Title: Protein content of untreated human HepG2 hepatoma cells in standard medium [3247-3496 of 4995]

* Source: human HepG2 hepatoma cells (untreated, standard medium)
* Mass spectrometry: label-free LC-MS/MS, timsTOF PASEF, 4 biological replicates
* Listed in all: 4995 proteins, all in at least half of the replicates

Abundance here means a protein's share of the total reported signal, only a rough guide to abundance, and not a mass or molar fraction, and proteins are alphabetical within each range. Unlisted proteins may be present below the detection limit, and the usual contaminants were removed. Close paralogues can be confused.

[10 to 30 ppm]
* ABCC2, ATP-binding cassette sub-family C member 2
* ABRAXAS2, BRISC complex subunit Abraxas 2
* ADAM10, Disintegrin and metalloproteinase domain-containing protein 10
* ADNP, Activity-dependent neuroprotector homeobox protein
* AGXT, Alanine--glyoxylate aminotransferase
* AKAP8L, A-kinase anchor protein 8-like
* AMACR, Alpha-methylacyl-CoA racemase
* AMFR, E3 ubiquitin-protein ligase AMFR
* ANAPC1, Anaphase-promoting complex subunit 1
* ANKFY1, Rabankyrin-5
* ANKRD28, Serine/threonine-protein phosphatase 6 regulatory ankyrin repeat subunit A
* ARF1, ADP-ribosylation factor 1
* ARSL, Arylsulfatase L
* ASCC1, Activating signal cointegrator 1 complex subunit 1
* ASRGL1, Isoaspartyl peptidase/L-asparaginase
* ATP2B4, Plasma membrane calcium-transporting ATPase 4
* AVEN, Cell death regulator Aven
* BABAM1, BRISC and BRCA1-A complex member 1
* BABAM2, BRISC and BRCA1-A complex member 2
* BAIAP2, BAR/IMD domain-containing adapter protein 2
* BCS1L, Mitochondrial chaperone BCS1
* BET1L, BET1-like protein
* BPNT2, Golgi-resident adenosine 3',5'-bisphosphate 3'-phosphatase
* BRD4, Bromodomain-containing protein 4
* C1orf226, Uncharacterized protein C1orf226
* CANT1, Soluble calcium-activated nucleotidase 1
* CASK, Peripheral plasma membrane protein CASK
* CCDC137, Coiled-coil domain-containing protein 137
* CDC37L1, Hsp90 co-chaperone Cdc37-like 1
* CDK9, Cyclin-dependent kinase 9
* CHCHD3, MICOS complex subunit MIC19
* CHD1, Chromodomain-helicase-DNA-binding protein 1
* CHD1L, Chromodomain-helicase-DNA-binding protein 1-like
* CLPTM1L, Lipid scramblase CLPTM1L
* COA6, Cytochrome c oxidase assembly factor 6 homolog
* COG2, Conserved oligomeric Golgi complex subunit 2
* COL18A1, Collagen alpha-1(XVIII) chain
* COMMD8, COMM domain-containing protein 8
* CRLF1, Cytokine receptor-like factor 1
* CUL1, Cullin-1
* DAB2, Disabled homolog 2
* DCTN6, Dynactin subunit 6
* DDX25, ATP-dependent RNA helicase DDX25
* DDX50, ATP-dependent RNA helicase DDX50
* DDX52, Probable ATP-dependent RNA helicase DDX52
* DHODH, Dihydroorotate dehydrogenase (quinone), mitochondrial
* DHX36, ATP-dependent DNA/RNA helicase DHX36
* DHX57, Putative ATP-dependent RNA helicase DHX57
* DLG3, Disks large homolog 3
* DNAAF10, Dynein axonemal assembly factor 10
* DNAJB4, DnaJ homolog subfamily B member 4
* DSG2, Desmoglein-2
* DUSP12, Dual specificity protein phosphatase 12
* EEF1A2, Elongation factor 1-alpha 2
* EEF2K, Eukaryotic elongation factor 2 kinase
* EHD4, EH domain-containing protein 4
* EIF1B, Eukaryotic translation initiation factor 1b
* EPDR1, Mammalian ependymin-related protein 1
* EPHA2, Ephrin type-A receptor 2
* ERBB2, Receptor tyrosine-protein kinase erbB-2
* ERBB3, Receptor tyrosine-protein kinase erbB-3
* ETFDH, Electron transfer flavoprotein-ubiquinone oxidoreductase, mitochondrial
* EYA3, Protein phosphatase EYA3
* FADS1, Acyl-CoA (8-3)-desaturase
* FAT1, Protocadherin Fat 1
* FBXO30, F-box only protein 30
* FOXRED1, FAD-dependent oxidoreductase domain-containing protein 1
* FTH1, Ferritin heavy chain
* GALT, Galactose-1-phosphate uridylyltransferase
* GATB, Glutamyl-tRNA(Gln) amidotransferase subunit B, mitochondrial
* GCA, Grancalcin
* GLYCTK, Glycerate kinase
* GNE, Bifunctional UDP-N-acetylglucosamine 2-epimerase/N-acetylmannosamine kinase
* GNL2, Nucleolar GTP-binding protein 2
* GOLGA5, Golgin subfamily A member 5
* GPATCH4, G patch domain-containing protein 4
* GPD1L, Glycerol-3-phosphate dehydrogenase 1-like protein
* GPX2, Glutathione peroxidase 2
* GTF2IRD2, General transcription factor II-I repeat domain-containing protein 2A
* GTF3C1, General transcription factor 3C polypeptide 1
* GTF3C2, General transcription factor 3C polypeptide 2
* GYS1, Glycogen [starch] synthase, muscle
* H3-4, Histone H3.1t
* HACL1, 2-hydroxyacyl-CoA lyase 1
* HSF1, Heat shock factor protein 1
* IGSF8, Immunoglobulin superfamily member 8
* IMP3, U3 small nucleolar ribonucleoprotein protein IMP3
* IMPDH1, Inosine-5'-monophosphate dehydrogenase 1
* INO80C, INO80 complex subunit C
* INTS10, Integrator complex subunit 10
* IRF2BPL, Probable E3 ubiquitin-protein ligase IRF2BPL
* ITIH5, Inter-alpha-trypsin inhibitor heavy chain H5
* ITPK1, Inositol-tetrakisphosphate 1-kinase
* ITSN1, Intersectin-1
* ITSN2, Intersectin-2
* JAG1, Protein jagged-1
* KAT8, Histone acetyltransferase KAT8
* KATNB1, Katanin p80 WD40 repeat-containing subunit B1
* KCTD5, BTB/POZ domain-containing protein KCTD5
* KDM3B, Lysine-specific demethylase 3B
* KIAA2013, Uncharacterized protein KIAA2013
* KIF2A, Kinesin-like protein KIF2A
* KIF2C, Kinesin-like protein KIF2C
* KNOP1, Lysine-rich nucleolar protein 1
* KPNA1, Importin subunit alpha-5
* KRI1, Protein KRI1 homolog
* KTI12, Protein KTI12 homolog
* LACTB, Serine beta-lactamase-like protein LACTB, mitochondrial
* LCMT1, Leucine carboxyl methyltransferase 1
* LGALS2, Galectin-2
* LMAN2L, VIP36-like protein
* LRRC41, Leucine-rich repeat-containing protein 41
* LRRFIP2, Leucine-rich repeat flightless-interacting protein 2
* LUZP1, Leucine zipper protein 1
* MAEA, E3 ubiquitin-protein transferase MAEA
* MAGI1, Membrane-associated guanylate kinase, WW and PDZ domain-containing protein 1
* MALSU1, Mitochondrial assembly of ribosomal large subunit protein 1
* MFF, Mitochondrial fission factor
* MFN2, Mitofusin-2
* MICOS13, MICOS complex subunit MIC13
* MICU2, Calcium uptake protein 2, mitochondrial
* MIEF1, Mitochondrial ribosome and complex I assembly factor AltMIEF1
* MIS18A, Protein Mis18-alpha
* MMTAG2, Multiple myeloma tumor-associated protein 2
* MOCS3, Adenylyltransferase and sulfurtransferase MOCS3
* MPHOSPH6, M-phase phosphoprotein 6
* MRE11, Double-strand break repair protein MRE11
* MRPL20, Large ribosomal subunit protein bL20m
* MRPL32, Large ribosomal subunit protein bL32m
* MRRF, Ribosome-recycling factor, mitochondrial
* MYLK, Myosin light chain kinase, smooth muscle
* MYO5B, Unconventional myosin-Vb
* NAA30, N-alpha-acetyltransferase 30
* NAF1, H/ACA ribonucleoprotein complex non-core subunit NAF1
* NAGLU, Alpha-N-acetylglucosaminidase
* NDEL1, Nuclear distribution protein nudE-like 1
* NECTIN2, Nectin-2
* NOA1, Nitric oxide-associated protein 1
* NOC4L, Nucleolar complex protein 4 homolog
* NOMO2, BOS complex subunit NOMO2
* NOP14, Nucleolar protein 14
* NSD1, Histone-lysine N-methyltransferase, H3 lysine-36 specific
* NT5C3A, Cytosolic 5'-nucleotidase 3A
* NT5DC2, 5'-nucleotidase domain-containing protein 2
* NUDT1, Oxidized purine nucleoside triphosphate hydrolase
* NUDT15, Nucleotide triphosphate diphosphatase NUDT15
* NUDT2, Bis(5'-nucleosyl)-tetraphosphatase [asymmetrical]
* NUDT8, Mitochondrial coenzyme A diphosphatase NUDT8
* NUP160, Nuclear pore complex protein Nup160
* NXT1, NTF2-related export protein 1
* OXA1L, Mitochondrial inner membrane protein OXA1L
* OXSM, 3-oxoacyl-[acyl-carrier-protein] synthase, mitochondrial
* PAK4, Serine/threonine-protein kinase PAK 4
* PALS1, Protein PALS1
* PANK2, Pantothenate kinase 2, mitochondrial
* PCCA, Propionyl-CoA carboxylase alpha chain, mitochondrial
* PEA15, Astrocytic phosphoprotein PEA-15
* PLCB3, 1-phosphatidylinositol 4,5-bisphosphate phosphodiesterase beta-3
* PMVK, Phosphomevalonate kinase
* PNKD, Probable thioesterase PNKD
* POLA1, DNA polymerase alpha catalytic subunit
* POLD2, DNA polymerase delta subunit 2
* POLR2G, DNA-directed RNA polymerase II subunit RPB7
* POLR3C, DNA-directed RNA polymerase III subunit RPC3
* POLR3E, DNA-directed RNA polymerase III subunit RPC5
* POTEI, POTE ankyrin domain family member I
* PPP1R9B, Neurabin-2
* PPP2R5C, Serine/threonine-protein phosphatase 2A 56 kDa regulatory subunit gamma isoform
* PPP4R3A, Serine/threonine-protein phosphatase 4 regulatory subunit 3A
* PSMG2, Proteasome assembly chaperone 2
* PTCD1, Pentatricopeptide repeat-containing protein 1, mitochondrial
* PTOV1, Prostate tumor-overexpressed gene 1 protein
* PTPRK, Receptor-type tyrosine-protein phosphatase kappa
* QRSL1, Glutamyl-tRNA(Gln) amidotransferase subunit A, mitochondrial
* RABAC1, Prenylated Rab acceptor protein 1
* RABIF, Guanine nucleotide exchange factor MSS4
* RABL3, Rab-like protein 3
* RALGAPB, Ral GTPase-activating protein subunit beta
* RAMAC, RNA guanine-N7 methyltransferase activating subunit
* REPIN1, DNA-binding protein REPIN1
* RFK, Riboflavin kinase
* RHEB, GTP-binding protein Rheb
* RNF149, E3 ubiquitin-protein ligase RNF149
* RNF20, E3 ubiquitin-protein ligase BRE1A
* RNF31, E3 ubiquitin-protein ligase RNF31
* ROMO1, Reactive oxygen species modulator 1
* RPRD1A, Regulation of nuclear pre-mRNA domain-containing protein 1A
* RRAS2, Ras-related protein R-Ras2
* RRP15, RRP15-like protein
* S100A8, Protein S100-A8
* SCAMP4, Secretory carrier-associated membrane protein 4
* SCARB2, Lysosome membrane protein 2
* SCFD2, Sec1 family domain-containing protein 2
* SCO2, Protein SCO2 homolog, mitochondrial
* SDCBP, Syntenin-1
* SFXN5, Sideroflexin-5
* SLC25A22, Mitochondrial glutamate carrier 1
* SLC27A2, Long-chain fatty acid transport protein 2
* SLC38A10, Solute carrier family 38 member 10
* SLC7A1, High affinity cationic amino acid transporter 1
* SLMAP, Sarcolemmal membrane-associated protein
* SMAD4, Mothers against decapentaplegic homolog 4
* SMG9, Nonsense-mediated mRNA decay factor SMG9
* SNAPC4, snRNA-activating protein complex subunit 4
* SNTB2, Beta-2-syntrophin
* SNX17, Sorting nexin-17
* SNX4, Sorting nexin-4
* SPATA20, Spermatogenesis-associated protein 20
* SPATS2, Spermatogenesis-associated serine-rich protein 2
* SPEN, Msx2-interacting protein
* SPG7, Mitochondrial inner membrane m-AAA protease component paraplegin
* SPOUT1, 28S rRNA (uridine-N(3))-methyltransferase
* SPRYD7, SPRY domain-containing protein 7
* SSH3, Protein phosphatase Slingshot homolog 3
* STBD1, Starch-binding domain-containing protein 1
* STEEP1, STING ER exit protein
* STXBP6, Syntaxin-binding protein 6
* SWAP70, Switch-associated protein 70
* SYNRG, Synergin gamma
* TBC1D22A, TBC1 domain family member 22A
* TBL1XR1, F-box-like/WD repeat-containing protein TBL1XR1
* TBL3, Transducin beta-like protein 3
* TCF25, Ribosome quality control complex subunit TCF25
* TELO2, Telomere length regulation protein TEL2 homolog
* TFB2M, Dimethyladenosine transferase 2, mitochondrial
* THOC5, THO complex subunit 5
* TIMELESS, Protein timeless homolog
* TIMM10B, Mitochondrial import inner membrane translocase subunit Tim10 B
* TMEM245, Transmembrane protein 245
* TMX3, Protein disulfide-isomerase TMX3
* TNFRSF10B, Tumor necrosis factor receptor superfamily member 10B
* TNPO3, Transportin-3
* TRAPPC1, Trafficking protein particle complex subunit 1
* TRIP4, Activating signal cointegrator 1
* TSPYL1, Testis-specific Y-encoded-like protein 1
* UBAC2, Ubiquitin-associated domain-containing protein 2
* UBE2A, Ubiquitin-conjugating enzyme E2 A
* UBE2B, Ubiquitin-conjugating enzyme E2 B
* UBE2Q1, Ubiquitin-conjugating enzyme E2 Q1
* UBIAD1, UbiA prenyltransferase domain-containing protein 1
* UBP1, Upstream-binding protein 1
* UBR7, Putative E3 ubiquitin-protein ligase UBR7
* USP13, Ubiquitin carboxyl-terminal hydrolase 13
* USP34, Ubiquitin carboxyl-terminal hydrolase 34
* VPS37B, Vacuolar protein sorting-associated protein 37B
* WDR3, WD repeat-containing protein 3
* WDR70, WD repeat-containing protein 70
* ZC3H13, Zinc finger CCCH domain-containing protein 13
* ZNF593, Zinc finger protein 593
* ZZEF1, Zinc finger ZZ-type and EF-hand domain-containing protein 1